## NVIE_017900 – Putative pterin-4-alpha-carbinolamine dehydratase in Nitrososphaera viennensis

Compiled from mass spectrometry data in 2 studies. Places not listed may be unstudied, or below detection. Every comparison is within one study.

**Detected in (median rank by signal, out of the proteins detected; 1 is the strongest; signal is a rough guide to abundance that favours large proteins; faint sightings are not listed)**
- cultured cells | #780 of 1100 (2 studies, 720 to 830)

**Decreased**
- Nitrososphaera viennensis strain EN76 cultures | 0.1 mM vs 2 mM inorganic carbon, with catalase | 2.5× (n=9)
- Nitrososphaera viennensis strain EN76 cultures | 0 mM vs 0.25 mM inorganic carbon, with pyruvate | 2.2× (n=5)
- Nitrososphaera viennensis strain EN76 cultures | 0.1 mM vs 0.25 mM inorganic carbon, with pyruvate | 1.7× (n=5)